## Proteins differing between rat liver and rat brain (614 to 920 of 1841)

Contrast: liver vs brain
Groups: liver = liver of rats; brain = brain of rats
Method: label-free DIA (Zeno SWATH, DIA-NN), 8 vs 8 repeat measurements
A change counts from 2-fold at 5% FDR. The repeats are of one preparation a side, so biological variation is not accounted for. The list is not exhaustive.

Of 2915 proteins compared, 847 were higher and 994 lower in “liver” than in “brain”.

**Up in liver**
gene	description	fold	consistent replicates
Eci2	Enoyl-CoA delta isomerase 2	9.8×	8/8
Ahcy	Adenosylhomocysteinase	9.8×	8/8
Sts	Steryl-sulfatase	9.8×	8/8
Fga	Fibrinogen alpha chain	9.8×	8/8
Ssr1	Translocon-associated protein subunit alpha	9.8×	8/8
Tor1aip2	Torsin-1A-interacting protein 2	9.7×	8/8
Ptbp1	Polypyrimidine tract-binding protein 1	9.7×	8/8
Aadat	Kynurenine/alpha-aminoadipate aminotransferase, mitochondrial	9.6×	8/8
Hmgn5	High mobility group nucleosome-binding domain-containing protein 5	9.5×	8/8
Apoa2	Apolipoprotein A-II	9.5×	8/8
Gstk1	Glutathione S-transferase kappa 1	9.5×	8/8
Apoa4	Apolipoprotein A-IV	9.4×	8/8
Lactb2	Endoribonuclease LACTB2	9.3×	8/8
Tmed5	Transmembrane emp24 domain-containing protein 5	9.3×	8/8
Ahsg	Alpha-2-HS-glycoprotein	9.3×	8/8
Apob	Apolipoprotein B-100	9.3×	8/8
Col1a2	Collagen alpha-2(I) chain	9.2×	8/8
Aox1	Aldehyde oxidase 1	9.2×	8/8
Aldh16a1	Aldehyde dehydrogenase family 16 member A1	9.1×	8/8
Acadvl	Very long-chain specific acyl-CoA dehydrogenase, mitochondrial	9.1×	8/8
Bckdhb	2-oxoisovalerate dehydrogenase subunit beta, mitochondrial	9×	8/8
Vwa5a	von Willebrand factor A domain-containing protein 5A	8.8×	8/8
Otc	Ornithine transcarbamylase, mitochondrial	8.7×	8/8
Fcgrt	IgG receptor FcRn large subunit p51	8.6×	8/8
Lum	Lumican	8.6×	8/8
Hdlbp	Vigilin	8.6×	8/8
Psme1	Proteasome activator complex subunit 1	8.5×	8/8
Aifm1	Apoptosis-inducing factor 1, mitochondrial	8.5×	8/8
Ech1	Delta(3,5)-Delta(2,4)-dienoyl-CoA isomerase, mitochondrial	8.4×	8/8
Lrrc59	Leucine-rich repeat-containing protein 59	8.4×	8/8
Bdh1	D-beta-hydroxybutyrate dehydrogenase, mitochondrial	8.3×	8/8
Etfdh	Electron transfer flavoprotein-ubiquinone oxidoreductase, mitochondrial	8.3×	8/8
Pyroxd2	Pyridine nucleotide-disulfide oxidoreductase domain-containing protein 2	8.3×	8/8
Cpq	Carboxypeptidase Q	8.3×	8/8
Fetub	Fetuin-B	8.2×	8/8
Srprb	Signal recognition particle receptor subunit beta	8.2×	8/8
Gcsh	Glycine cleavage system H protein, mitochondrial	8.2×	8/8
Mthfd1	C-1-tetrahydrofolate synthase, cytoplasmic	8.1×	8/8
Hspa5	Endoplasmic reticulum chaperone BiP	8×	8/8
Pdia6	Protein disulfide-isomerase A6	8×	8/8
Ppif	Peptidyl-prolyl cis-trans isomerase F, mitochondrial	8×	8/8
Eef1a2	Elongation factor 1-alpha 2	8×	7/7
Cyp2c11	Cytochrome P450 2C11	8×	8/8
Echs1	Enoyl-CoA hydratase, mitochondrial	7.9×	8/8
Hrg	Histidine-rich glycoprotein	7.9×	8/8
Fads2	Acyl-CoA 6-desaturase	7.8×	8/8
Ddc	Aromatic-L-amino-acid decarboxylase	7.8×	8/8
Cald1	Non-muscle caldesmon	7.7×	8/8
Fbp1	Fructose-1,6-bisphosphatase 1	7.7×	8/8
B2m	Beta-2-microglobulin	7.7×	8/8
Acad11	Acyl-CoA dehydrogenase family member 11	7.6×	8/8
Cbr4	3-oxoacyl-[acyl-carrier-protein] reductase	7.6×	8/8
Magt1	Dolichyl-diphosphooligosaccharide--protein glycosyltransferase subunit MAGT1	7.6×	8/8
Ddt	D-dopachrome decarboxylase	7.5×	8/8
Fdft1	Squalene synthase	7.5×	8/8
Cpox	Oxygen-dependent coproporphyrinogen-III oxidase, mitochondrial	7.5×	8/8
Col1a1	Collagen alpha-1(I) chain	7.5×	8/8
Rpl29	Large ribosomal subunit protein eL29	7.3×	8/8
Rmdn2	Regulator of microtubule dynamics protein 2	7.3×	8/8
Lgmn	Legumain	7.3×	8/8
Clpx	ATP-dependent clpX-like chaperone, mitochondrial	7.3×	8/8
Soat2	Sterol O-acyltransferase 2	7.3×	8/8
Gamt	Guanidinoacetate N-methyltransferase	7.2×	8/8
Dhcr7	7-dehydrocholesterol reductase	7.2×	8/8
Acsm5	Acyl-coenzyme A synthetase ACSM5, mitochondrial	7.1×	8/8
Igh-1a	Ig gamma-2B chain C region	7.1×	8/8
Sqle	Squalene monooxygenase	7×	8/8
Fads1	Acyl-CoA (8-3)-desaturase	7×	8/8
Lap3	Cytosol aminopeptidase	7×	8/8
Cyp2c7	Cytochrome P450 2C7	7×	8/8
Adk	Adenosine kinase	6.9×	8/8
Cpped1	Serine/threonine-protein phosphatase CPPED1	6.9×	8/8
Apmap	Adipocyte plasma membrane-associated protein	6.9×	8/8
Ces1d	Carboxylesterase 1D	6.9×	8/8
Serpina3k	Serine protease inhibitor A3K	6.9×	8/8
Gk	Glycerol kinase	6.9×	8/8
Qprt	Nicotinate-nucleotide pyrophosphorylase [carboxylating]	6.8×	8/8
Gjb1	Gap junction beta-1 protein	6.8×	8/8
Mpst	3-mercaptopyruvate sulfurtransferase	6.8×	8/8
Serpina3n	Serine protease inhibitor A3N	6.8×	8/8
Ces1c	Carboxylesterase 1C	6.7×	8/8
Psmb9	Proteasome subunit beta type-9	6.6×	8/8
Acp2	Lysosomal acid phosphatase	6.5×	8/8
Fgg	Fibrinogen gamma chain	6.5×	8/8
Rpn1	Dolichyl-diphosphooligosaccharide--protein glycosyltransferase subunit 1	6.5×	8/8
Hsd17b7	3-keto-steroid reductase/17-beta-hydroxysteroid dehydrogenase 7	6.5×	8/8
Apoa1	Apolipoprotein A-I	6.5×	8/8
Enpp1	Ectonucleotide pyrophosphatase/phosphodiesterase family member 1	6.4×	8/8
Hsd17b10	3-hydroxyacyl-CoA dehydrogenase type-2	6.4×	8/8
Acsm3	Acyl-coenzyme A synthetase ACSM3, mitochondrial	6.4×	8/8
Map1	T-kininogen 1	6.4×	8/8
Gsta4	Glutathione S-transferase alpha-4	6.3×	8/8
Pc	Pyruvate carboxylase, mitochondrial	6.3×	8/8
Ssr4	Translocon-associated protein subunit delta	6.3×	8/8
Zc3hav1	Zinc finger CCCH-type antiviral protein 1	6.2×	8/8
C9	Complement component C9	6.2×	8/8
Cryz	Quinone oxidoreductase	6.2×	8/8
Cyp2c23	Cytochrome P450 2C23	6.2×	8/8
Spr	Sepiapterin reductase	6.2×	8/8
Tf	Serotransferrin	6.1×	8/8
Fgb	Fibrinogen beta chain	6.1×	8/8
Prdx1	Peroxiredoxin-1	6×	8/8
C3	Complement C3	6×	8/8
Galt	Galactose-1-phosphate uridylyltransferase	5.9×	8/8
Cpt1b	Carnitine O-palmitoyltransferase 1, muscle isoform	5.9×	8/8
Hsp90b1	Endoplasmin	5.9×	8/8
Kng1	Kininogen-1	5.8×	8/8

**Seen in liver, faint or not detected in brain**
gene name	name	replicates detected
Dnase2	Deoxyribonuclease-2-alpha	7/8

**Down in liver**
gene name	protein	fold	consistent replicates
Wdr7	WD repeat-containing protein 7	11×	2/2
Ngef	Ephexin-1	11×	4/4
Ywhaq	14-3-3 protein theta	11×	8/8
Septin11	Septin-11	11×	8/8
Dnm1l	Dynamin-1-like protein	11×	8/8
Idh3B	Isocitrate dehydrogenase [NAD] subunit beta, mitochondrial	11×	8/8
Cpne9	Copine-9	11×	8/8
Mpp2	MAGUK p55 subfamily member 2	11×	7/7
Ckmt2	Creatine kinase S-type, mitochondrial	11×	5/5
Cnrip1	CB1 cannabinoid receptor-interacting protein 1	11×	7/7
Efhd2	EF-hand domain-containing protein D2	11×	8/8
Tubb2a	Tubulin beta-2A chain	11×	8/8
Enoph1	Enolase-phosphatase E1	11×	8/8
Adap2	Arf-GAP with dual PH domain-containing protein 2	11×	8/8
Cdk5	Cyclin-dependent kinase 5	11×	5/5
Rab31	Ras-related protein Rab-31	10×	6/6
Sptbn2	Spectrin beta chain, non-erythrocytic 2	10×	8/8
Kras	GTPase KRas	10×	8/8
Idh3a	Isocitrate dehydrogenase [NAD] subunit alpha, mitochondrial	9.9×	8/8
Ppfia3	Liprin-alpha-3	9.9×	3/3
Ptpra	Receptor-type tyrosine-protein phosphatase alpha	9.9×	4/4
Prkca	Protein kinase C alpha type	9.8×	4/4
Shroom2	Protein Shroom2	9.8×	4/4
Pcmt1	Protein-L-isoaspartate(D-aspartate) O-methyltransferase	9.7×	8/8
Ap2b1	AP-2 complex subunit beta	9.7×	8/8
Cd99l2	CD99 antigen-like protein 2	9.7×	5/5
Add3	Gamma-adducin	9.7×	8/8
Gnai2	Guanine nucleotide-binding protein G(i) subunit alpha-2	9.7×	8/8
Dnm3	Dynamin-3	9.7×	8/8
Rab4a	Ras-related protein Rab-4A	9.6×	2/2
Sptan1	Spectrin alpha chain, non-erythrocytic 1	9.6×	8/8
Ywhab	14-3-3 protein beta/alpha	9.5×	8/8
Lancl1	Glutathione S-transferase LANCL1	9.4×	8/8
Ppp2r5b	Serine/threonine-protein phosphatase 2A 56 kDa regulatory subunit beta isoform	9.4×	5/5
Ywhag	14-3-3 protein gamma	9.2×	8/8
Dync1h1	Cytoplasmic dynein 1 heavy chain 1	9.2×	8/8
Rcn2	Reticulocalbin-2	9.2×	8/8
Map1a	Microtubule-associated protein 1A	9.1×	4/4
Ptprz1	Receptor-type tyrosine-protein phosphatase zeta	9.1×	2/2
Rala	Ras-related protein Ral-A	9×	8/8
Nptxr	Neuronal pentraxin receptor	8.9×	2/2
Prkaca	cAMP-dependent protein kinase catalytic subunit alpha	8.8×	8/8
Ppp4r1	Serine/threonine-protein phosphatase 4 regulatory subunit 1	8.8×	8/8
Ogt	UDP-N-acetylglucosamine--peptide N-acetylglucosaminyltransferase 110 kDa subunit	8.8×	8/8
Dynll1	Dynein light chain 1, cytoplasmic	8.7×	8/8
Ckmt1	Creatine kinase U-type, mitochondrial	8.7×	2/2
Cadps	Calcium-dependent secretion activator 1	8.7×	2/2
Klc1	Kinesin light chain 1	8.6×	8/8
Ppp2r2a	Serine/threonine-protein phosphatase 2A 55 kDa regulatory subunit B alpha isoform	8.5×	8/8
Src	Proto-oncogene tyrosine-protein kinase Src	8.5×	7/7
Trio	Triple functional domain protein	8.5×	2/2
Map2	Microtubule-associated protein 2	8.4×	2/2
Ank3	Ankyrin-3	8.4×	8/8
Rab2a	Ras-related protein Rab-2A	8.3×	8/8
Plpp3	Phospholipid phosphatase 3	8.3×	8/8
Lrrc57	Leucine-rich repeat-containing protein 57	8.2×	8/8
Calm1/Calm2/Calm3	Calmodulin-1	8.1×	8/8
Fnbp1	Formin-binding protein 1	8×	4/4
Arf5	ADP-ribosylation factor 5	7.9×	8/8
Hck	Tyrosine-protein kinase HCK	7.9×	6/6
Abi1	Abl interactor 1	7.8×	8/8
Osbpl1a	Oxysterol-binding protein-related protein 1	7.8×	8/8
Arpc5l	Actin-related protein 2/3 complex subunit 5-like protein	7.6×	8/8
Scamp1	Secretory carrier-associated membrane protein 1	7.6×	8/8
Grk2	Beta-adrenergic receptor kinase 1	7.6×	7/7
Mob4	MOB-like protein phocein	7.5×	8/8
Tubb4b	Tubulin beta-4B chain	7.5×	8/8
Actr1a	Alpha-centractin	7.5×	8/8
Rab4b	Ras-related protein Rab-4B	7.4×	5/5
Orc4	Origin recognition complex subunit 4	7.4×	5/5
Hsbp1	Heat shock factor-binding protein 1	7.4×	8/8
Ap2a2	AP-2 complex subunit alpha-2	7.3×	8/8
Erc2	ERC protein 2	7.3×	8/8
Crym	Ketimine reductase mu-crystallin	7.2×	8/8
Idh3g	Isocitrate dehydrogenase [NAD] subunit gamma 1, mitochondrial	7.2×	8/8
Dctn1	Dynactin subunit 1	7.2×	8/8
Cyb5r1	NADH-cytochrome b5 reductase 1	7.2×	4/4
Mapk3	Mitogen-activated protein kinase 3	7.2×	8/8
Itpr1	Inositol 1,4,5-trisphosphate-gated calcium channel ITPR1	7.2×	8/8
Marcksl1	MARCKS-related protein	7.2×	8/8
Nfasc	Neurofascin	7.1×	3/3
Kif27	Kinesin-like protein KIF27	7.1×	4/4
Enpp5	Ectonucleotide pyrophosphatase/phosphodiesterase family member 5	7.1×	3/3
Emb	Embigin	7.1×	2/2
Nras	GTPase NRas	7.1×	8/8
Cs	Citrate synthase, mitochondrial	7.1×	8/8
Pafah1b2	Platelet-activating factor acetylhydrolase IB subunit alpha2	7×	8/8
Bsn	Protein bassoon	7×	3/3
Arrb1	Beta-arrestin-1	7×	8/8
Akr1b1	Aldo-keto reductase family 1 member B1	7×	8/8
Ppp1cb	Serine/threonine-protein phosphatase PP1-beta catalytic subunit	7×	8/8
Ap2m1	AP-2 complex subunit mu	6.9×	8/8
Inpp5j	Phosphatidylinositol 4,5-bisphosphate 5-phosphatase A	6.9×	5/5
Dync1li1	Cytoplasmic dynein 1 light intermediate chain 1	6.9×	8/8
Mink1	Misshapen-like kinase 1	6.9×	7/7
Map2k1	Dual specificity mitogen-activated protein kinase kinase 1	6.8×	8/8
Them6	Protein THEM6	6.8×	7/7
Gabarapl2	Gamma-aminobutyric acid receptor-associated protein-like 2	6.8×	8/8
Camkv	CaM kinase-like vesicle-associated protein	6.8×	3/3
Jpt1	Jupiter microtubule associated homolog 1	6.8×	4/4
Hras	GTPase HRas	6.8×	8/8
Cltc	Clathrin heavy chain 1	6.8×	8/8
Arhgef7	Rho guanine nucleotide exchange factor 7	6.7×	8/8
Pafah1b1	Platelet-activating factor acetylhydrolase IB subunit alpha	6.7×	8/8
Bles03	UPF0696 protein C11orf68 homolog	6.7×	5/5
Aplp2	Amyloid beta precursor like protein 2	6.7×	4/4
Epn2	Epsin-2	6.7×	2/2
Otub1	Ubiquitin thioesterase OTUB1	6.7×	8/8

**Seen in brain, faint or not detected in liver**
gene	description	replicates detected
Dnal1	Dynein axonemal light chain 1	8/8
Brsk1	Serine/threonine-protein kinase BRSK1	8/8
Agpat4	1-acyl-sn-glycerol-3-phosphate acyltransferase delta	8/8
Mras	Ras-related protein M-Ras	8/8
Rasgrf1	Ras-specific guanine nucleotide-releasing factor 1	8/8
Gria1	Glutamate receptor 1	8/8
Slc30a3	Probable proton-coupled zinc antiporter SLC30A3	8/8
Clec2l	C-type lectin domain family 2 member L	8/8
Prkar1b	cAMP-dependent protein kinase type I-beta regulatory subunit	8/8
Ampd1	AMP deaminase 1	7/8
Dlgap1	Disks large-associated protein 1	8/8
Syt7	Synaptotagmin-7	8/8
Tnnt2	Troponin T, cardiac muscle	8/8
Entpd2	Ectonucleoside triphosphate diphosphohydrolase 2	8/8
Ntrk2	BDNF/NT-3 growth factors receptor	8/8
Adcy5	Adenylate cyclase type 5	8/8
Vgf	Neurosecretory protein VGF	8/8
Atcay	Caytaxin	8/8
Tmod1	Tropomodulin-1	8/8
Trim9	E3 ubiquitin-protein ligase TRIM9	8/8
Ache	Acetylcholinesterase	8/8
Th	Tyrosine 3-monooxygenase	8/8
Cacnb4	Voltage-dependent L-type calcium channel subunit beta-4	8/8
Gucy1a2	Guanylate cyclase soluble subunit alpha-2	8/8
Tmem38a	Trimeric intracellular cation channel type A	8/8
Gabrb1	Gamma-aminobutyric acid receptor subunit beta-1	8/8
Ppp1r1a	Protein phosphatase 1 regulatory subunit 1A	8/8
Cend1	Cell cycle exit and neuronal differentiation protein 1	8/8
Kcna1	Potassium voltage-gated channel subfamily A member 1	8/8
Clstn1	Calsyntenin-1	8/8
Prrt1	Proline-rich transmembrane protein 1	8/8
Fam131b	Protein FAM131B	8/8
Elavl4	ELAV-like protein 4	8/8
Pkia	cAMP-dependent protein kinase inhibitor alpha	8/8
Nlgn2	Neuroligin-2	8/8
Slc6a9	Sodium- and chloride-dependent glycine transporter 1	8/8
Kcnj10	ATP-sensitive inward rectifier potassium channel 10	8/8
Mobp	Myelin-associated oligodendrocyte basic protein	8/8
Ctnnd2	Catenin delta-2	8/8
Cyld	Ubiquitin carboxyl-terminal hydrolase CYLD	8/8
Cryab	Alpha-crystallin B chain	8/8
Scn1a	Sodium channel protein type 1 subunit alpha	8/8
Clvs2	Clavesin-2	8/8
Mpp3	MAGUK p55 subfamily member 3	8/8
Kcnip4	Kv channel-interacting protein 4	8/8
Nol3	Nucleolar protein 3	8/8
Nat8l	N-acetylaspartate synthetase	8/8
Prrt2	Proline-rich transmembrane protein 2	8/8
Itm2c	Integral membrane protein 2C	8/8
Fkbp1b	Peptidyl-prolyl cis-trans isomerase FKBP1B	8/8
Gabra3	Gamma-aminobutyric acid receptor subunit alpha-3	8/8
Cacng2	Voltage-dependent calcium channel gamma-2 subunit	8/8
Nrxn2	Neurexin-2	8/8
Kif21b	Kinesin-like protein KIF21B	8/8
Pak3	Serine/threonine-protein kinase PAK 3	8/8
Ube2d1	Ubiquitin-conjugating enzyme E2 D1	8/8
Cacng8	Voltage-dependent calcium channel gamma-8 subunit	8/8
Dlgap2	Disks large-associated protein 2	8/8
Scg3	Secretogranin-3	8/8
Lrrc4b	Leucine-rich repeat-containing protein 4B	8/8
Mtfr1l	Mitochondrial fission regulator 1-like	8/8
Rab27b	Ras-related protein Rab-27B	8/8
Syt3	Synaptotagmin-3	8/8
Akt3	RAC-gamma serine/threonine-protein kinase	8/8
Wipf3	WAS/WASL-interacting protein family member 3	8/8
Adam10	Disintegrin and metalloproteinase domain-containing protein 10	8/8
Kif3c	Kinesin-like protein KIF3C	8/8
Lysmd1	LysM and putative peptidoglycan-binding domain-containing protein 1	8/8
Ptprn2	Receptor-type tyrosine-protein phosphatase N2	8/8
Grin2a	Glutamate receptor ionotropic, NMDA 2A	8/8
Gpc1	Glypican-1	8/8
Ipcef1	Interactor protein for cytohesin exchange factors 1	8/8
Dnai1	Dynein axonemal intermediate chain 1	8/8
Armcx3	Armadillo repeat-containing X-linked protein 3	8/8
Crtc1	CREB-regulated transcription coactivator 1	8/8
Tecpr1	Tectonin beta-propeller repeat-containing protein 1	8/8
Clvs1	Clavesin-1	8/8
Scn1b	Sodium channel regulatory subunit beta-1	8/8
Rab11fip1	Rab11 family-interacting protein 1	7/8
Rasgrf2	Ras-specific guanine nucleotide-releasing factor 2	8/8
Clcn5	H(+)/Cl(-) exchange transporter 5	7/8
Chn1	N-chimaerin	8/8
Cdh6	Cadherin-6	8/8
Mlip	Muscular LMNA-interacting protein	8/8
Adgrg1	Adhesion G-protein coupled receptor G1	8/8
Grm7	Metabotropic glutamate receptor 7	8/8
Ace	Angiotensin-converting enzyme	8/8
Ntrk3	NT-3 growth factor receptor	8/8
Agrn	Agrin	8/8
Syt11	Synaptotagmin-11	8/8
Coro6	Coronin-6	7/8